**PF3D7_1340700 (Ras-related protein Rab-11B) in Plasmodium falciparum**

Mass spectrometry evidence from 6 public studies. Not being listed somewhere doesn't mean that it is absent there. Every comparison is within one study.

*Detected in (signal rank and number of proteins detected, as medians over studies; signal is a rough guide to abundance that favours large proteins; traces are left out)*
gametocytes; #270 of 4300 (1 study)
cultured cells (Plasmodium falciparum with Homo sapiens); #400 of 2500 (1 study)
stage V gametocytes; #470 of 2300 (1 study)
cultured cells; #1200 of 3800 (2 studies, 900 to 1500)
asexual blood stage (Plasmodium falciparum with Homo sapiens); #1800 of 5900 (1 study)

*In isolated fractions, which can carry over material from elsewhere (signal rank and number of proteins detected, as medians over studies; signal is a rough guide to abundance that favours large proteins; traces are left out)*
gametocytes, 25-35% sucrose fraction; #140 of 1600 (1 study)
gametocytes, 35-45% sucrose fraction; #350 of 1700 (1 study)